== Immunoglobulin superfamily member 2 (CD101), Homo sapiens ==

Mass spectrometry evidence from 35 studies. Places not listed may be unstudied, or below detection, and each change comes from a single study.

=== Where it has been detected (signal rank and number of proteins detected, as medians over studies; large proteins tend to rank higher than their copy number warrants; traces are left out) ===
NB4 cells [#630 of 3800 (1 study)]
blood neutrophils [#790 of 3800 (9 studies, middle half 650 to 1300)]
iPSC-derived microglia [#1200 of 6700 (2 studies, 500 to 1800)]
nasal epithelium ALI culture [#1100 of 4300 (1 study)]
nasal epithelium ALI culture (Homo sapiens with Severe acute respiratory syndrome coronavirus 2) [#1100 of 4300 (1 study)]
CD8+ T cell clones [#1100 of 2800 (1 study)]
neutrophils [#1200 of 3100 (4 studies, 450 to 1700)]
low-density neutrophils [#1200 of 3100 (1 study)]
bronchoalveolar lavage fluid [#990 of 1800 (1 study)]
lung [#3100 of 6600 (2 studies, 790 to 5500)]
iPSC-derived macrophages [#3900 of 7200 (2 studies, 3300 to 4400)]
microglia [#4000 of 7200 (1 study)]
peripheral blood mononuclear cells [#4000 of 6300 (2 studies, 3400 to 4600)]
MV4-11 cells [#4100 of 6600 (2 studies, 1600 to 6500)]

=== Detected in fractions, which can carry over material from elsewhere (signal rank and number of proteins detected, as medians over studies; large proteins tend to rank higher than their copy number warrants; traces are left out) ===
CD14+ monocytes, cell surface [#8 of 500 (1 study)]
monocytes, cell surface [#15 of 500 (1 study)]
CD4+ T cells, cell surface [#41 of 420 (1 study)]
monocyte-derived macrophages, cell surface [#110 of 890 (1 study)]
PLB-985 cells, extracellular vesicles (Homo sapiens with Aspergillus fumigatus) [#190 of 1500 (1 study)]
PLB-985 cells, extracellular vesicles [#200 of 1500 (1 study)]

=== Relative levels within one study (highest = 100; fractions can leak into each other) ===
SEM cells cell surface 100, EBV B lymphoblastoid cells cell surface 49

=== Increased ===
TGS1 knockdown vs control shRNA — human acute myeloid leukaemia cells — 2.3-fold (n=3)
100 nM crenolanib vs DMSO control — extracellular vesicles secreted by human MOLM-14 acute myeloid leukemia cells — 1.4-fold (n=3)
10 nM crenolanib plus 50 nM HPI-1 vs DMSO control — extracellular vesicles secreted by human MOLM-14 acute myeloid leukemia cells — 1.4-fold (n=3)
prostratin vs untreated — human U1 promonocytic cells latently infected with HIV-1 — 2.6-fold (n=3)
DON vs untreated — human U1 promonocytic cells latently infected with HIV-1 — 1.4-fold (n=3)
prostratin vs untreated — human U937 promonocytic cells — 1.4-fold (n=3)
DON plus prostratin vs untreated — human U937 promonocytic cells — 1.3-fold (n=3)

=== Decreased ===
LPS (24 h) vs unstimulated — human iPSC-derived macrophages (KOLF2 line) differentiated in culture — 1.7-fold (n=3)
M1 macrophages vs monocytes — monocyte-derived myeloid cells from healthy human blood donors vs monocytes from healthy human blood donors — quantified only in Monocytes (n=3)